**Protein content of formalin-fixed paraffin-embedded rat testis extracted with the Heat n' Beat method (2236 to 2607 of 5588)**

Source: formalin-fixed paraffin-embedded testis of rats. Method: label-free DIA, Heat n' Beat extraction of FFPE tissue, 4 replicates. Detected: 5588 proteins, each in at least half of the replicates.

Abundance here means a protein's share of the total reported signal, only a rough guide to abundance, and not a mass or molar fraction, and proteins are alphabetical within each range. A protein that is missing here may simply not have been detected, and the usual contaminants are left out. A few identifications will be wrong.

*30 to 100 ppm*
symbol,protein name
1700013G24Rikl,RIKEN cDNA 1700013G24 gene like
AABR07028748.1,glyceraldehyde-3-phosphate dehydrogenase (phosphorylating)
Abcb6,ATP-binding cassette sub-family B member 6
Abcd3,ATP-binding cassette sub-family D member 3
Abhd14b,Putative protein-lysine deacylase ABHD14B
Abhd16a,Phosphatidylserine lipase ABHD16A
Abhd4,(Lyso)-N-acylphosphatidylethanolamine lipase
Acadm,"Medium-chain specific acyl-CoA dehydrogenase, mitochondrial"
Acadvl,"Very long-chain specific acyl-CoA dehydrogenase, mitochondrial"
Acbd6,Acyl-CoA-binding domain-containing protein 6
Acsl1,Long-chain-fatty-acid--CoA ligase 1
Acyp2,Acylphosphatase-2
Adad2,Adenosine deaminase domain containing 2
Adam2,Disintegrin and metalloproteinase domain-containing protein 2
Adam5,ADAM metallopeptidase domain 5
Ado,2-aminoethanethiol dioxygenase
Ahcyl2,Adenosylhomocysteinase-like 2
Aif1,Allograft inflammatory factor 1
Ak7,Adenylate kinase 7
Akap2,A-kinase anchor protein 2
Akr1c9,3-alpha-hydroxysteroid dehydrogenase
Aldh16a1,Aldehyde dehydrogenase family 16 member A1
Aldh18a1,Delta-1-pyrroline-5-carboxylate synthase
Ank2,
Anxa4,Annexin
Ap3b1,AP-3 complex subunit beta
Ap3d1,AP-3 complex subunit delta-1
Apmap,Adipocyte plasma membrane-associated protein
Arf5,ADP-ribosylation factor 5
Arfip1,ADP-ribosylation factor interacting protein 1
Arih1,RBR-type E3 ubiquitin transferase
Arih2,E3 ubiquitin-protein ligase ARIH2
Arl6,ADP-ribosylation factor-like protein 6
Armc1,Armadillo repeat-containing protein 1
Armc3,Armadillo repeat containing 3
Armc8,Armadillo repeat-containing protein 8
Asz1,Protein Wnt
Atg3,Ubiquitin-like-conjugating enzyme ATG3
Atg7,Ubiquitin-like modifier-activating enzyme ATG7
Atp6v1f,V-type proton ATPase subunit F
Atp6v1h,
Atxn3,Ataxin-3
Auh,"Methylglutaconyl-CoA hydratase, mitochondrial"
Babam1,BRISC and BRCA1-A complex member 1
Bag5,BAG family molecular chaperone regulator 5
Baiap2,BAR/IMD domain-containing adapter protein 2
Baz1a,Bromodomain adjacent to zinc finger domain protein 1A
Bbs7,
Bckdha,"2-oxoisovalerate dehydrogenase subunit alpha, mitochondrial"
Bhmt,Betaine--homocysteine S-methyltransferase 1
Birc6,Dual E2 ubiquitin-conjugating enzyme/E3 ubiquitin-protein ligase BIRC6
Bloc1s2,Biogenesis of lysosome-related organelles complex-1 subunit 2
Brd3,Bromodomain containing 3
Cast,Calpastatin
Cav1,Caveolin-1
Cbx1,Chromobox 1
Ccdc9,Coiled-coil domain containing 9
Cd2ap,CD2-associated protein
Cd2bp2,CD2 antigen cytoplasmic tail-binding protein 2
Cd47,Leukocyte surface antigen CD47
Cdc37l1,Hsp90 co-chaperone Cdc37-like 1
Celf2,"CUGBP, Elav-like family member 2"
Cep131,Centrosomal protein 131
Cimip2a,Ciliary microtubule inner protein 2A
Clint1,Clathrin interactor 1
Cmbl,Carboxymethylenebutenolidase homolog
Coasy,Bifunctional coenzyme A synthase
Cog7,Conserved oligomeric Golgi complex subunit 7
Col14a1,Collagen alpha-1(XIV) chain
Col5a1,Collagen type V alpha 1 chain
Col6a4,"Collagen, type VI, alpha 4"
Copg1,Coatomer subunit gamma-1
Copz1,Coatomer subunit zeta
Coq9,"Ubiquinone biosynthesis protein COQ9, mitochondrial"
Coro1a,Coronin-1A
Coro1c,
Cpne3,Copine 3
Cpsf1,Cleavage and polyadenylation specific factor 1
Cpsf2,Cleavage and polyadenylation specificity factor subunit 2
Cpsf4,Cleavage and polyadenylation specificity factor subunit 4
Creg1,Cellular repressor of E1A-stimulated genes 1
Crkl,Crk-like protein
Csnk1d,Casein kinase I isoform delta
Csnk2a1,Casein kinase II subunit alpha
Cstf1,Cleavage stimulation factor subunit 1
Ctnnd1,Catenin delta 1
Ctsa,Carboxypeptidase
Ctsh,Pro-cathepsin H
Cyb5a,Cytochrome b5
Cyb5r2,NADH-cytochrome b5 reductase 2
Cyb5r3,NADH-cytochrome b5 reductase 3
Cyp2c23,Cytochrome P450 2C23
Dag1,Dystroglycan 1
Dcakd,Dephospho-CoA kinase domain-containing protein
Dctn4,Dynactin subunit 4
Ddx21,Nucleolar RNA helicase 2
Dek,Protein DEK
Derpc,Decreased expression in renal and prostate cancer protein
Dgat1,O-acyltransferase
Dhcr7,7-dehydrocholesterol reductase
Dhtkd1,2-oxoadipate dehydrogenase complex component E1
Diaph1,Protein diaphanous homolog 1
Dnah1,Dynein axonemal heavy chain 1
Dnah12,Dynein axonemal heavy chain 12
Dnah7,Dynein axonemal heavy chain 7
Dnai2,Dynein axonemal intermediate chain 2
Dnajb13,DnaJ homolog subfamily B member 13
Dnajc13,DnaJ heat shock protein family (Hsp40) member C13
Dnajc8,DnaJ homolog subfamily C member 8
Drg1,
Edf1,Endothelial differentiation-related factor 1
Eea1,Early endosome antigen 1
Eef1e1,
Eefsec,Selenocysteine-specific elongation factor
Efemp1,EGF-containing fibulin-like extracellular matrix protein 1
Ehd3,EH domain-containing protein 3
Ehd4,EH-domain containing 4
Eif2b2,Translation initiation factor eIF2B subunit beta
Eif2b3,Translation initiation factor eIF2B subunit gamma
Eipr1,EARP and GARP complex-interacting protein 1
Eln,Elastin
ENSRNOG00000066971,Ig-like domain-containing protein
Epb41l3,Erythrocyte membrane protein band 4.1-like 3
Exoc4,Exocyst complex component 4
Exosc6,Exosome complex component MTR3
F11r,Junctional adhesion molecule A
Faah,Fatty-acid amide hydrolase 1
Fam114a2,"Family with sequence similarity 114, member A2"
Fam98a,Protein FAM98A
Fbxo7,F-box only protein 7
Fbxw9,F-box/WD repeat-containing protein 9
Fetub,Fetuin-B
Fkbp9,Peptidyl-prolyl cis-trans isomerase FKBP9
Ftl1l2,Ferritin
Fubp3,Far upstream element binding protein 3
Fundc2b,FUN14 domain containing 2B
Gabarapl2,Gamma-aminobutyric acid receptor-associated protein-like 2
Garin4,Golgi associated RAB2 interactor family member 4
Gcdh,"Glutaryl-CoA dehydrogenase, mitochondrial"
Gfm1,"Elongation factor G, mitochondrial"
Ggct,gamma-glutamylcyclotransferase
Ggn,Gametogenetin
Gid8,
Gla,Alpha-galactosidase
Glipr1l2,GLIPR1 like 2
Gna13,Guanine nucleotide-binding protein subunit alpha-13
Gnas,Guanine nucleotide-binding protein G(s) subunit alpha isoforms short
Gng12,Guanine nucleotide-binding protein subunit gamma
Gns,N-acetylglucosamine-6-sulfatase
Golga2,Golgin subfamily A member 2
Golga3-ps1,
Golgb1,Golgin B1
Gpt2,alanine transaminase
Gpx3,Glutathione peroxidase 3
Grb2,Growth factor receptor-bound protein 2
Gstm4,Glutathione S-transferase Mu 4
Gtf2b,Transcription initiation factor IIB
Gtpbp1,GTP-binding protein 1
Hat1,Histone acetyltransferase type B catalytic subunit
Hdhd2,Haloacid dehalogenase-like hydrolase domain-containing protein 2
Hdhd5,Haloacid dehalogenase-like hydrolase domain-containing 5
Hemgn,Hemogen
Hgs,Hepatocyte growth factor-regulated tyrosine kinase substrate
Hint3,Adenosine 5'-monophosphoramidase HINT3
Hmox1,Heme oxygenase 1
Hook1,Hook microtubule-tethering protein 1
Hsd17b12,Very-long-chain 3-oxoacyl-CoA reductase
Hspb1,Heat shock protein beta-1
Hypk,
Iars2,"Isoleucine--tRNA ligase, mitochondrial"
Idh2,"Isocitrate dehydrogenase [NADP], mitochondrial"
Ift20,Intraflagellar transport 20
Ift25,Intraflagellar transport protein 25 homolog
Ift80,Intraflagellar transport protein 80 homolog
Ift81,Intraflagellar transport protein 81 homolog
Ift88,
Igg-2a,Ig gamma-2A chain C region
Iqgap2,IQ motif containing GTPase activating protein 2
Isoc2a,Isochorismatase domain containing 2A
Itih3,Inter-alpha-trypsin inhibitor heavy chain H3
Jmjd8,JmjC domain-containing protein 8
Jpt2,Jupiter microtubule associated homolog 2
Kiaa2013,
Kng2,Kininogen 2
Kyat3,Kynurenine--oxoglutarate transaminase 3
Lama2,Laminin subunit alpha 2
Lamtor1,Ragulator complex protein LAMTOR1
Lamtor3,Ragulator complex protein LAMTOR3
Larp7,La-related protein 7
Lcp1,
Lig3,DNA ligase
Limd2,LIM domain-containing protein 2
Lrrfip2,Leucine-rich repeat flightless-interacting protein 2
Lsm2,"LSM2 homolog, U6 small nuclear RNA and mRNA degradation associated"
Luc7l3,Luc7-like protein
Lyrm4,LYR motif containing 4
M6pr,Cation-dependent mannose-6-phosphate receptor
Macrod1,Mono-ADP ribosylhydrolase 1
Mad1l1,Mitotic arrest deficient 1 like 1
Mageb16,Melanoma-associated antigen B16
Mavs,Mitochondrial antiviral-signaling protein
Mcm7,
Mdp1,Magnesium-dependent phosphatase 1
MGC95210,
Mms19,MMS19 nucleotide excision repair protein
Mpst,3-mercaptopyruvate sulfurtransferase
Mrc1,Macrophage mannose receptor 1
Mrpl11,Large ribosomal subunit protein uL11m
Mrpl15,Large ribosomal subunit protein uL15m
Mrpl19,Large ribosomal subunit protein bL19m
Mrpl24,Large ribosomal subunit protein uL24m
Mrpl39,Large ribosomal subunit protein mL39
Mrpl4,Large ribosomal subunit protein uL4m
Mrps24,
Mrps26,Small ribosomal subunit protein mS26
Mtmr6,"Phosphatidylinositol-3,5-bisphosphate 3-phosphatase MTMR6"
Mtres1,Mitochondrial transcription rescue factor 1
Myh9,
Myo1c,Unconventional myosin-Ic
Myom2,Myomesin 2
Nagk,N-acetyl-D-glucosamine kinase
Naglu,Alpha-N-acetylglucosaminidase
Napg,Gamma-soluble NSF attachment protein
Nckipsd,NCK interacting protein with SH3 domain
Ndufa12,NADH dehydrogenase [ubiquinone] 1 alpha subcomplex subunit 12
Ndufa6,NADH dehydrogenase [ubiquinone] 1 alpha subcomplex subunit 6
Ndufa9,"NADH dehydrogenase [ubiquinone] 1 alpha subcomplex subunit 9, mitochondrial"
Ndufb11,"NADH dehydrogenase [ubiquinone] 1 beta subcomplex subunit 11, mitochondrial"
Ndufb5,"NADH dehydrogenase [ubiquinone] 1 beta subcomplex subunit 5, mitochondrial"
Nedd4,E3 ubiquitin-protein ligase
Nfatc2ip,NFATC2-interacting protein
Nfu1,
Nipsnap1,Nipsnap homolog 1
Nt5c1a,"5'-nucleotidase, cytosolic IA"
Ntmt1,N-terminal Xaa-Pro-Lys N-methyltransferase 1
Nudcd3,NudC domain containing 3
Nudt14,Uridine diphosphate glucose pyrophosphatase NUDT14
Nup98,Nuclear pore complex protein Nup98-Nup96
Nxf1,Nuclear RNA export factor 1
Odad2,Outer dynein arm-docking complex subunit 2
Osgep,tRNA N6-adenosine threonylcarbamoyltransferase
Oxr1,Oxidation resistance protein 1
Oxsr1,Serine/threonine-protein kinase OSR1
Pam16,Presequence translocase associated motor 16
Pdk3,
Pdp1,"[Pyruvate dehydrogenase [acetyl-transferring]]-phosphatase 1, mitochondrial"
Pecr,Peroxisomal trans-2-enoyl-CoA reductase
Pex14,Peroxisomal membrane protein PEX14
Phyhipl,Phytanoyl-CoA hydroxylase-interacting protein-like
Pias2,"Protein inhibitor of activated STAT, 2"
Pithd1,PITH domain-containing protein 1
Plpbp,Pyridoxal phosphate homeostasis protein
Pnma1,Paraneoplastic antigen Ma1 homolog
Pnpo,Pyridoxine-5'-phosphate oxidase
Polb,DNA polymerase beta
Poldip2,Polymerase delta-interacting protein 2
Pole3,DNA polymerase epsilon subunit 3
Polr2c,DNA-directed RNA polymerase II subunit RPB3
Pop1,"POP1 homolog, ribonuclease P/MRP subunit"
Ppig,Peptidyl-prolyl cis-trans isomerase G
Ppp2r5c,
Ppp6r2,"Protein phosphatase 6, regulatory subunit 2"
Ppp6r3,"Protein phosphatase 6, regulatory subunit 3"
Prpf31,
Prss59,"Protease, serine 59"
Psmg1,Proteasome assembly chaperone 1
Ptchd3,Patched domain-containing protein 3
Ptma,Prothymosin alpha
Ptpmt1,Phosphatidylglycerophosphatase and protein-tyrosine phosphatase 1
Ptpn11,Tyrosine-protein phosphatase non-receptor type 11
Ptrh2,
Ptrhd1,peptidyl-tRNA hydrolase
Q4KLZ4,Uncharacterized protein C12orf60 homolog
Q5U2Q3,Ester hydrolase C11orf54 homolog
Q642A4,UPF0598 protein C8orf82 homolog
Rab5b,
Rabgap1l,RAB GTPase activating protein 1-like
Ranbp9,RAN binding protein 9
Rangrf,Ran guanine nucleotide release factor
Rasa1,Ras GTPase-activating protein 1
Rbm27,RNA binding motif protein 27
Rbm4b,RNA-binding protein 4B
Retreg3,Fam134c protein
RGD1306195,
Rhot1,Mitochondrial Rho GTPase
Rhoxl,Reproductive homeobox like
Rif1,Telomere-associated protein RIF1
Rimbp3,RIMS binding protein 3
Rmdn3,Regulator of microtubule dynamics protein 3
Rnf123,E3 ubiquitin-protein ligase RNF123
Rnf17,Ring finger protein 17
RSA-14-44,
Rsl1d1,
Scamp1,Secretory carrier-associated membrane protein 1
Scarb2,Lysosome membrane protein 2
Scrib,Protein scribble homolog
Sdf4,45 kDa calcium-binding protein
Sec23b,Protein transport protein SEC23
Sec24a,"SEC24 homolog A, COPII coat complex component"
Sec24b,"SEC24 homolog B, COPII coat complex component"
Sec63,
Septin11,Septin-11
Serpina5,Serpin family A member 5
Serpinh1,
Setx,Senataxin
Sfxn1,Sideroflexin-1
Slain2,"SLAIN motif family, member 2"
Slc25a1,"Tricarboxylate transport protein, mitochondrial"
Slc4a1ap,Solute carrier family 4 member 1 adaptor protein
Slco2a1,Solute carrier organic anion transporter family member
Smad2,Mothers against decapentaplegic homolog 2
Smarcb1,SWI/SNF-related matrix-associated actin-dependent regulator of chromatin subfamily B member 1
Smarcd2,SWI/SNF-related matrix-associated actin-dependent regulator of chromatin subfamily D member 2
Smarce1,SWI/SNF-related matrix-associated actin-dependent regulator of chromatin subfamily E member 1
Smc1b,Structural maintenance of chromosomes protein
Smc4,Structural maintenance of chromosomes protein
Sntb2,Beta-2-syntrophin
Spaca3,Sperm acrosome membrane-associated protein 3
Spata3,Spermatogenesis associated 3
Spatc1,
Srp19,Signal recognition particle 19 kDa protein
Srp54,Signal recognition particle subunit SRP54
Srrm1,Serine and arginine repetitive matrix 1
Srsf4,Serine and arginine rich splicing factor 4
Ssbp1,"Single-stranded DNA-binding protein, mitochondrial"
Stk25,non-specific serine/threonine protein kinase
Stk33,Serine/threonine-protein kinase 33
Stt3b,Dolichyl-diphosphooligosaccharide--protein glycosyltransferase subunit STT3B
Sumf2,
Supt16h,
Sycp3,Synaptonemal complex protein 3
Sypl1,
Tacc1,"Transforming, acidic coiled-coil containing protein 1"
Tacc3,"Transforming, acidic coiled-coil containing protein 3"
Tcea2,Transcription elongation factor A protein 2
Tex264,
Tex30,
Timm44,Mitochondrial import inner membrane translocase subunit TIM44
Timm9,Mitochondrial import inner membrane translocase subunit Tim9
Tjp2,Tight junction protein 2
Tmem205,Transmembrane protein 205
Tmod1,Tropomodulin-1
Tnfaip2,Tumor necrosis factor alpha-induced protein 2
Tns1,Tensin 1
Topbp1,DNA topoisomerase II binding protein 1
Tor1aip1,Torsin-1A-interacting protein 1
Tpp2,Tripeptidyl-peptidase 2
Tpr,Nucleoprotein TPR
Trappc4,Trafficking protein particle complex subunit
Tsbp1,
Tsga10,Testis specific 10
Tssk1b,non-specific serine/threonine protein kinase
Tssk6,Testis-specific serine/threonine-protein kinase 6
Ttc38,Tetratricopeptide repeat protein 38
Twf2,Twinfilin actin-binding protein 2
Txnrd2,"Thioredoxin reductase 2, mitochondrial"
Ube2s,Ubiquitin-conjugating enzyme E2 S
Ube3c,Ubiquitin-protein ligase E3C
Ubfd1,Ubiquitin family domain containing 1
Ubl7,Ubiquitin-like 7
Ublcp1,Ubiquitin-like domain-containing CTD phosphatase 1
Ubqln2,Ubiquilin 2
Vps18,Vacuolar protein sorting-associated protein 18 homolog
Vps4b,vesicle-fusing ATPase
Wdr19,WD repeat-containing protein 19
Wdr26,WD repeat-containing protein 26
Xylb,Xylulose kinase
Yes1,
Yrdc,Threonylcarbamoyl-AMP synthase
Zbtb8os,Protein archease
Zfyve16,Zinc finger FYVE domain-containing protein 16
Zranb2,Zinc finger Ran-binding domain-containing protein 2